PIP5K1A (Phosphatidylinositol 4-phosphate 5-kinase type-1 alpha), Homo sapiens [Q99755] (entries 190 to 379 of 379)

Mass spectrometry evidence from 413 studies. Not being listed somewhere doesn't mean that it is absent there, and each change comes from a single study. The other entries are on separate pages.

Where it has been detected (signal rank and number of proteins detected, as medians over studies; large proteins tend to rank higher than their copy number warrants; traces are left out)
  brain organoids (Homo sapiens with Oropouche virus) — no. 3600 of 5200 (1 study)
  Calu-3 cells — no. 4300 of 7400 (1 study)
  OECM-1 cells — no. 4100 of 6700 (1 study)
  Mono-Mac-6 cells — no. 3900 of 6000 (1 study)
  OCI-AML5 cells — no. 3900 of 5900 (1 study)
  HaCaT cells — no. 4700 of 8400 (3 studies, 3100 to 5000)
  Ramos cells — no. 4200 of 6700 (2 studies)
  JJN-3 cells — no. 4700 of 8400 (1 study)
  NCI-H929 cells — no. 4700 of 8500 (1 study)
  iPSC-derived astrocytes — no. 4300 of 6900 (2 studies, 3700 to 4900)
  K562 cells — no. 4600 of 7900 (2 studies, 4100 to 5100)
  medulloblastoma — no. 4500 of 7700 (2 studies, 4300 to 4800)
  OCI-AML3 cells — no. 4000 of 6000 (1 study)
  Calu-3 cells (Homo sapiens with Severe acute respiratory syndrome coronavirus 2) — no. 4500 of 7400 (1 study)
  skin tumor — no. 4200 of 6500 (1 study)
  PEO1 cells — no. 4100 of 6300 (1 study)
  A549 cells — no. 4700 of 8000 (9 studies, middle half 4100 to 5300)
  glioblastoma cells — no. 4900 of 8700 (2 studies, 3900 to 5900)
  MM6 cells — no. 4000 of 5900 (1 study)
  GAMG cells — no. 4400 of 7000 (2 studies, 4300 to 4400)
  HepG2 cells — no. 4700 of 8000 (8 studies, middle half 4100 to 5300)
  THP-1 cells — no. 4100 of 6100 (1 study)
  neural stem cells — no. 4900 of 8400 (2 studies, 4700 to 5000)
  MAST109 cells — no. 4900 of 8700 (1 study)
  PSN1 cells — no. 5000 of 8900 (1 study)
  Huh7 cells — no. 4600 of 7500 (6 studies, 3200 to 5000)
  colon cancer cells — no. 4200 of 6100 (1 study)
  Mast97 cells — no. 5000 of 8700 (1 study)
  2-cell embryo — no. 4200 of 6100 (1 study)
  osteoblasts — no. 4500 of 7100 (1 study)
  IMR-90 cells — no. 4700 of 7500 (1 study)
  Huh7 cells (Homo sapiens with SARS coronavirus) — no. 4300 of 6500 (1 study)
  Hep3B2.1-7 cells — no. 4400 of 6600 (1 study)
  iPSC-derived astrocytes (Homo sapiens with JC polyomavirus) — no. 4700 of 7600 (1 study)
  OCI-AML2 cells — no. 4200 of 6100 (1 study)
  breast — no. 4700 of 7300 (1 study)
  A549 cells (Homo sapiens with Influenza A virus) — no. 5100 of 8800 (2 studies, 4200 to 6100)
  HFFF-TERT fibroblasts (Homo sapiens with Human betaherpesvirus 5) — no. 4300 of 6200 (1 study)
  induced neurons — no. 5200 of 8700 (2 studies, 4100 to 6300)
  RCC4 cells — no. 4400 of 6300 (1 study)
  T-ALL cells — no. 4800 of 7500 (1 study)
  MCF7 and T47D cells — no. 4800 of 7400 (1 study)
  AML cells — no. 4600 of 6600 (1 study)
  HMy2.C1R cells — no. 5000 of 7700 (1 study)
  fibroblasts (Homo sapiens with Murine respirovirus) — no. 4800 of 7300 (1 study)
  iPSC-derived dopaminergic neurons — no. 5300 of 8800 (1 study)
  microglia — no. 4900 of 7200 (1 study)
  Huh7 cells (Homo sapiens with MERS coronavirus) — no. 4800 of 6900 (1 study)
  1BR3-hTERT cells — no. 5000 of 7400 (1 study)
  HEK293 Flp-In cells — no. 5300 of 8400 (1 study)
  WM239A cells — no. 4900 of 7200 (1 study)
  hippocampal graft (Homo sapiens with Mus musculus) — no. 5100 of 7600 (1 study)
  KCNR cells — no. 5400 of 8700 (1 study)
  SNU-C5 cells (Homo sapiens with Escherichia coli) — no. 5500 of 9100 (1 study)
  SNU-C5 cells — no. 5200 of 8000 (1 study)
  MEG-01 cells — no. 5000 of 7400 (1 study)
  articular chondrocytes — no. 5000 of 7200 (1 study)
  SW480 cells — no. 5500 of 8800 (2 studies, 5000 to 6000)
  ovarian tumor — no. 5400 of 8100 (2 studies, 4900 to 5900)
  blood outgrowth endothelial cells — no. 5600 of 8300 (1 study)
  cardiac endothelial cells — no. 5600 of 8400 (1 study)
  brain endothelial cells — no. 5700 of 8500 (1 study)
  HT-29 cells — no. 5700 of 8300 (2 studies, 5000 to 6400)
  aortic endothelial cells — no. 5800 of 8600 (1 study)
  SW1463 cells — no. 5900 of 8600 (1 study)
  liver endothelial cells — no. 5800 of 8400 (1 study)
  lung — no. 6300 of 9800 (2 studies, 5800 to 6700)

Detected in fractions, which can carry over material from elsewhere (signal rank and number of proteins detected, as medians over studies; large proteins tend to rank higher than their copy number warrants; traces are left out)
  HEK293T cells, extracellular vesicles — no. 500 of 3100 (2 studies, 380 to 610)
  trophectoderm stem cells, extracellular vesicles — no. 650 of 2300 (1 study)
  Jurkat cells, extracellular vesicles — no. 1100 of 4600 (1 study)
  LAPC-4 cells, extracellular vesicles — no. 1300 of 5600 (1 study)
  metastatic melanoma tissue, extracellular vesicles — no. 1400 of 6000 (1 study)
  A549 cells, early endosomes (Homo sapiens with Influenza A virus) — no. 1600 of 7400 (1 study)
  spinal cord, synaptoneurosomes — no. 1500 of 5500 (1 study)

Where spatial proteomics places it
  plasma membrane — U2OS cells, U251 cells, SGBS preadipocytes
  actin cytoskeleton — HEK293 cells

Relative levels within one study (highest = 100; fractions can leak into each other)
  soft tissue cancer cell lines 100, endometrium cancer cell lines 82, kidney cancer cell lines 79, ovary cancer cell lines 76, down to large intestine cancer cell lines 41
  BT-549 cells 100, HCC1187 cells 98, SK-BR-3 cells 67, HCC1954 cells 62, down to MCF7 cells 42
  BT-549 cells 100, HCC1599 cells 90, MDA-MB-231 cells 68, HCC2157 cells 66, down to MDA-MB-468 cells 55
  MN-60 cells 100, Jurkat cells 90, TANOUE cells 76, CCRF-HSB-2 cells 74, down to NALL-1 cells 46
  SU.86.86 cells 100, KYSE-270 cells 91, TT cells 86, COR-L24 cells 24
  HLF cells 100, SNU-182 cells 98, HLE cells 53, PH5CH hepatocytes 48, down to HuH-1 cells 21
  HLF cells 100, SNU-182 cells 99, HLE cells 53, PH5CH cells 48, down to HuH-1 cells 21
  NCI-H23 cells culture medium 100, NCI-H1437 cells culture medium 63, NCI-H1975 cells culture medium 44

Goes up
  22Rv1 prostate cancer cells vs benign RWPE-1 cells, both in MEM [human 22Rv1 prostate cancer cells vs human RWPE-1 benign prostate epithelial cells]: 1.7-fold (n=3)
  CR-1-31-B (10 nM, 36 h) vs DMSO [human A375 melanoma cells]: 1.6-fold (n=4)
  term vs second trimester gestation [extracellular vesicles isolated from human amniotic fluid]: 2.9-fold (n=6)
  EBV infection (2 days) vs uninfected [primary B cells isolated from human peripheral blood and cultured]: 1.4-fold (n=3)
  doxycycline-induced EWSR1-FLI1 knockdown vs untreated [human CHLA-10 Ewing sarcoma cells with doxycycline-inducible EWSR1-FLI1 shRNA]: 6.9-fold (n=3)
  gefitinib-resistant HCC827/GR vs parental HCC827 [human HCC827 lung adenocarcinoma cells]: 1.6-fold (n=3)
  BRG1 knockout after 8 months vs early time point [human HCT116 colorectal cancer cells]: 1.4-fold (n=2)
  MG132 vs DMSO in complete medium [human HEK293T cells]: 2.5-fold (n=4)
  MLN4924 vs DMSO in complete medium [human HEK293T cells]: 1.6-fold (n=4)
  MG132 vs DMSO in cysteine-free medium [human HEK293T cells]: 2-fold (n=4)
  MLN4924 vs DMSO in cysteine-free medium [human HEK293T cells]: 1.6-fold (n=4)
  MVA infection with cytosine arabinoside (18 h) vs mock-infected [human HFFF-TERT telomerase-immortalised foreskin fibroblasts]: 1.8-fold (n=2)
  venetoclax-azacitidine resistant subline vs parental [human HL-60 acute myeloid leukemia cells]: 1.9-fold (n=4)
  10 µM DUBTAC A1 (48 h) vs DMSO [human Huh7 cells]: 1.6-fold (n=3)
  day 14 of neuronal differentiation vs undifferentiated iPSCs [human KOLF2.1J iPSCs differentiated into neurons in culture]: 1.5-fold (n=5)
  day 21 of neuronal differentiation vs undifferentiated iPSCs [human KOLF2.1J iPSCs differentiated into neurons in culture]: 2-fold (n=5)
  day 28 of neuronal differentiation vs undifferentiated iPSCs [human KOLF2.1J iPSCs differentiated into neurons in culture]: 1.9-fold (n=5)
  H1N1 (MOI 5, 5 days) vs mock infection [human iPSC-derived (KOLF2.1J) neurons differentiated for 21 days]: 1.9-fold (n=3)
  stimulation (anti-CD3/CD28, IL-12, IL-18, 18 h) vs IL-2 only [IL-2 expanded human MAIT cells isolated from blood and cultured]: 1.6-fold (n=4)
  WEHI-092 (10 µM, 24 h) vs DMSO [human MDA-MB-231 breast cancer cells]: 1.5-fold (n=5)
  WEHI-092 (6 h) vs DMSO [human MDA-MB-231 breast cancer cells]: 1.8-fold (n=5)
  WEHI-092 (24 h) vs DMSO [human MDA-MB-231 breast cancer cells]: 1.5-fold (n=5)
  FT709 (10 µM, 24 h) vs DMSO [human MiaPaCa-2 pancreatic cancer cells]: 1.6-fold (n=6)
  12 h after enzymatic dissociation vs undissociated monolayer [human induced pluripotent stem cell-derived retinal pigment epithelium monolayers]: 1.9-fold (n=3)
  48 h after enzymatic dissociation vs undissociated monolayer [human induced pluripotent stem cell-derived retinal pigment epithelium monolayers]: 1.6-fold (n=3)
  differentiated vs undifferentiated, wild type [human SH-SY5Y neuroblastoma cells]: 2.1-fold (n=3)
  retinoic acid in 3% FBS for 6 days vs undifferentiated [human SH-SY5Y neuroblastoma cells]: 1.7-fold (n=3)
  abrocitinib 4 weeks vs before treatment, lesional skin [skin tape strips from adults with moderate-to-severe atopic dermatitis, abrocitinib arm]: 1.8-fold (n=11)
  chronic vs acute stimulation at day 6 [in vitro stimulated primary human T cells]: 2.5-fold (n=3)
  chronic vs acute stimulation at day 8 [in vitro stimulated primary human T cells]: 2.6-fold (n=3)
  DON plus prostratin vs untreated [human U1 promonocytic cells latently infected with HIV-1]: 1.4-fold (n=3)
  100 mM ethanol for 48 h vs untreated [human VL-17A cells (HepG2 derivative overexpressing alcohol dehydrogenase and CYP2E1)]: 1.5-fold (n=5)

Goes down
  SARS-CoV-2 infection vs mock [primary human brain astrocytes cultured from healthy cortical tissue]: 1.3-fold (n=3)
  HIV-1 and SARS-CoV-2 co-infection vs mock [primary human brain astrocytes cultured from healthy cortical tissue]: 1.5-fold (n=3)
  c9+FTLD-TDP vs healthy control [brain tissue from human donors]: 1.8-fold (n=10)
  Torin plus CK2 inhibitor vs Torin alone [cultured human cells (FamC set)]: 1.3-fold (n=4)
  rosiglitazone vs solvent control [adipocytes differentiated in culture from stromal vascular fraction cells of human subcutaneous adipose tissue]: 1.9-fold (n=7)
  5 µM FRB56 vs untreated [patient-derived GNS166 glioma stem cells cultured as adherent neural stem cell cultures]: 1.6-fold (n=4)
  BI03058451 (1 µM, 24 h) vs DMSO [human HEK293 cells]: 1.7-fold (n=3)
  cycloheximide (100 µg/ml, 24 h) vs DMSO [human HEK293 cells]: 1.8-fold (n=3)
  CC-885 (1 µM, 24 h) vs DMSO [human HEK293 cells]: 1.7-fold (n=3)
  acetaminophen vs DMSO vehicle [human HepG2 hepatoma cells]: 1.7-fold (n=3)
  Torin2 (24 h) vs DMSO [human HMC3 microglial cells]: 1.5-fold (n=3)
  miR-940 overexpression vs control pre-miR transfection [human HT-1080 fibrosarcoma cells]: 3.5-fold (n=4)
  Zika virus infection vs mock, in empty-vector control cells [human Huh7.5 hepatoma cells transduced with lentivirus]: 2.5-fold (n=4)
  Ngn2-induced neurons (18 days) vs hiPSCs [human hiPSC-derived Ngn2-induced neurons vs human hiPSCs]: 3.5-fold (n=2)
  day 8 vs day 0 of neuronal differentiation [H9 human embryonic stem cells differentiating into induced neurons by NGN2 induction]: 1.4-fold (n=2)
  day 12 vs day 0 of neuronal differentiation [H9 human embryonic stem cells differentiating into induced neurons by NGN2 induction]: 1.5-fold (n=2)
  chronic BRAF-inhibitor resistant vs parental, both DMSO-treated [human K029A melanoma cells]: 1.4-fold (n=3)
  LNCaP prostate cancer cells vs benign RWPE-1 cells, both in MEM [human LNCaP prostate cancer cells vs human RWPE-1 benign prostate epithelial cells]: 1.5-fold (n=3)
  compound T (48 h) vs DMSO [human LNCaP cells]: 1.5-fold (n=3)
  palbociclib (7 days) vs DMSO, in serum-containing medium [human MDA-MB-231 breast cancer cells]: 1.4-fold (n=2)
  palbociclib (7 days) vs DMSO, serum-free medium for the last 24 h [human MDA-MB-231 breast cancer cells]: 1.4-fold (n=3)
  JPH203 plus MK-2206 vs JPH203 alone [human MIA PaCa-2 pancreatic cancer cells]: 1.3-fold (n=3)
  IGF1 supplementation vs none, day 3 of differentiation [primary human myotubes differentiated in culture from skeletal muscle myoblasts in serum-free medium]: 2.3-fold (n=4)
  IGF1 supplementation vs none, day 5 of differentiation [primary human myotubes differentiated in culture from skeletal muscle myoblasts in serum-free medium]: 3.2-fold (n=4)
  IGF1 supplementation vs none, day 7 of differentiation [primary human myotubes differentiated in culture from skeletal muscle myoblasts in serum-free medium]: 4.2-fold (n=4)
  IGF1 supplementation vs none, day 8 of differentiation [primary human myotubes differentiated in culture from skeletal muscle myoblasts in serum-free medium]: 4.5-fold (n=4); this study has 3 more such comparisons
  ALKAL2 with lorlatinib vs ALKAL2 alone, 24 h [human NB1 neuroblastoma cells]: 1.4-fold (n=2)
  DOT1L inhibitor plus EZH2 inhibitor vs DMSO [human OCI-Ly8 diffuse large B cell lymphoma cells]: 1.5-fold (n=4)
  PC3 prostate cancer cells vs benign RWPE-1 cells, both in MEM [human PC3 prostate cancer cells vs human RWPE-1 benign prostate epithelial cells]: 1.5-fold (n=3)
  day 18 vs day 0 of neuronal induction, 2D culture [human ReNcell neural stem cells differentiated into neurons]: 1.5-fold (n=2)

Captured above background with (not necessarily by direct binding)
  biotin labeling vs no biotin, both after bafilomycin A1 pretreatment [streptavidin pull-downs from human cells expressing miniTurbo-OPTN-GFP]: 4-fold (n=4)
  Kir2.1 wild-type BioID vs transmembrane control BioID [BirA*-FLAG bait BioID streptavidin pull-downs from human Flp-In T-REx 293 cells]: quantified only in Kir2.1 WT (n=3)
  Kir2.1 Δ314-315 mutant BioID vs transmembrane control BioID [BirA*-FLAG bait BioID streptavidin pull-downs from human Flp-In T-REx 293 cells]: quantified only in Kir2.1 mutant (n=3)
  3xFLAG-UBE2H WT pull-down vs mock [anti-FLAG pull-downs from human HEK293 cells]: quantified only in UBE2H WT (n=3)
  LYN-miniTurbo pull-down vs GFP-miniTurbo, both DMSO [streptavidin pull-downs of miniTurbo proximity labelling in human Flp-In T-REx 293 cells]: 4.3-fold (n=3)
  eGFP-FAN1 pull-down vs parental cells without GFP-FAN1 [GFP-Trap pull-downs from nuclear-enriched extracts of human HEK293 Flp-In T-REx cells]: quantified only in eGFP-FAN1 bait (n=4)
  organic solvent extraction of cross-linked nucleic acid-protein complexes vs total cell lysate [human 293T cells]: 4.7-fold (n=3)
  PXN full-length pull-down vs eDHFR control [Virotrap particle anti-FLAG pull-downs from human HEK293T cells]: 2.4-fold (n=3)
  PXN N-terminal proteoform pull-down vs eDHFR control [Virotrap particle anti-FLAG pull-downs from human HEK293T cells]: 3.2-fold (n=3)
  BirA-TRIM2 wild type vs BirA alone, no proteasome inhibitor [streptavidin pull-downs of biotinylated AviTag-ubiquitin from human HEK293T cells co-expressing HA-BirA fusions]: 2.1-fold (n=2)
  Flag-YTHDC1 pull-down vs empty vector pull-down [anti-FLAG pull-downs from human HEK293T cells]: 3.5-fold (n=3)
  PRICKLE3 miniTurboID vs miniTurboID alone [streptavidin pull-downs of biotinylated proteins from human HEK293 T-REx cells expressing miniTurboID-V5]: 3.2-fold (n=5)
  single-stranded DNA oligomer 035 pull-down vs beads only [lysates of interferon-treated, differentiated HBV-replicating HepG2H1.3 cells, pulled down with streptavidin beads]: 14-fold (n=4)
  GFP-PRICKLE1 pull-down vs GFP alone [anti-GFP pull-downs from human MDA-MB-231 breast cancer cells stably expressing GFP or GFP-PRICKLE1]: quantified only in GFP-PRICKLE1 (n=2)
  PARP1-GFP pull-down vs GFP alone, unirradiated [anti-GFP pull-downs from human U2OS (FRT) cells expressing GFP-tagged proteins]: 2.6-fold (n=4)
  PARP1-GFP pull-down vs GFP alone, both UV-C irradiated [anti-GFP pull-downs from human U2OS (FRT) cells expressing GFP-tagged proteins]: 6-fold (n=4)
  RPA70 pull-down vs IgG control [anti-RPA70 immunoprecipitates from FACS-sorted G1-phase human U-2 OS FUCCI cells vs anti-IgG control immunoprecipitates from FACS-sorted G1-phase human U-2 OS FUCCI cells]: quantified only in RPA70 IP (n=4)

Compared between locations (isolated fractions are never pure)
  late vs early endosomes, infected without amphotericin B [Homo sapiens A549 cells]: 2-fold lower (n=3)
  milk fat globule membrane fraction vs intact milk fat globules [washed milk fat globules from human breast milk]: 3.6-fold higher (n=12)
  nucleus vs cytosol, resting cells [Homo sapiens CD4+ T cells]: 2.2-fold higher (n=3)
  membrane/organelle fraction vs cytosol, resting cells [Homo sapiens CD4+ T cells]: 2.6-fold higher (n=3)
  isolated cerebral vessels vs bulk cortical tissue [cortical brain tissue of healthy adult humans]: 5.2-fold lower (n=4)
  nuclear vs cytoplasmic fraction, mock-infected [Homo sapiens foreskin fibroblasts]: 3.6-fold higher (n=3)
  microsomes vs cell lysate [human HEK293T cells expressing cleavable epitope-tagged SEC61b]: 1.3-fold higher (n=3)
  HepG2 cells vs PH5CH hepatocytes [Homo sapiens]: 1.6-fold lower (n=3)
  30,000 g pellet vs 10,000 g pellet [extracellular vesicles from conditioned medium of human Jurkat cells]: 1.5-fold higher (n=3)
  100,000 g pellet vs 10,000 g pellet [extracellular vesicles from conditioned medium of human Jurkat cells]: 1.9-fold higher (n=3)
  MoVes vs small EVs [extracellular vesicles from human MDA-MB-231 breast cancer cells]: 1.5-fold higher (n=3)
  extracellular vesicles vs whole cell lysate [Homo sapiens trophectoderm stem cells]: 14-fold higher (n=6)

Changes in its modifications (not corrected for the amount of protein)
  S458 phosphorylation (Q99755): cisplatin for 24 h vs untreated, V5-CT45 cells [human OVCAR5 ovarian cancer cells]: quantified only in CT45 untreated (n=4)
  S458 phosphorylation (Q99755): brigatinib (2.5 µM, 24 h) vs untreated [human OVCAR-8 ovarian cancer cells]: 1.6-fold higher (n=3)
  S458 phosphorylation (Q99755): copanlisib plus subasumstat (24 h) vs vehicle control (24 h) [human pancreatic ductal adenocarcinoma cells]: 2.6-fold lower (n=3)
  S458 phosphorylation (Q99755): 10 µM ALGERNON (72 h) vs untreated [human U251 glioblastoma cells]: 1.7-fold higher (n=4)
  S460 phosphorylation (Q99755): vvDD-IL2 vaccinia virus infection vs mock [human PANC-1 pancreatic carcinoma cells]: 1.6-fold higher (n=4)
  S468 phosphorylation (Q99755): Salmonella infection (30 min) vs uninfected [human HCT116 cells]: 1.7-fold higher (n=3)
  S468 phosphorylation (Q99755): USP7 inhibitor (2 h) vs untreated [human retinal pigment epithelial cells]: 1.3-fold higher (n=3)
  S475 phosphorylation (Q99755): 10% serum (10 min) vs untreated [human ML-1 cells]: 2.5-fold higher (n=4)
  S475 phosphorylation (Q99755): cisplatin for 24 h vs untreated, V5 control cells [human OVCAR5 ovarian cancer cells]: 6.2-fold higher (n=4)
  S479 phosphorylation (Q99755): 10% serum (10 min) vs untreated [human ML-1 cells]: 23-fold lower (n=4)
  S486 phosphorylation (Q99755): 10% serum (10 min) vs untreated [human BT-474 cells]: 5-fold lower (n=4)
  S68 phosphorylation (Q99755): 30 min anti-IgM stimulation vs unstimulated, both with DMSO solvent [human BL-2 Burkitt lymphoma cells]: 1.7-fold higher (n=2)
  S68 phosphorylation (Q99755): cisplatin for 24 h vs untreated, V5-CT45 cells [human OVCAR5 ovarian cancer cells]: 1.8-fold lower (n=4)
  S71 phosphorylation (Q99755): DYRK1A(WT)-SFB overexpression vs parental [human RPE-1 retinal pigment epithelial cells]: 1.8-fold higher (n=4)
  S71 phosphorylation (Q99755): kinase-dead DYRK1A(K188R)-SFB vs wild-type DYRK1A-SFB overexpression [human RPE-1 retinal pigment epithelial cells]: 1.6-fold lower (n=4)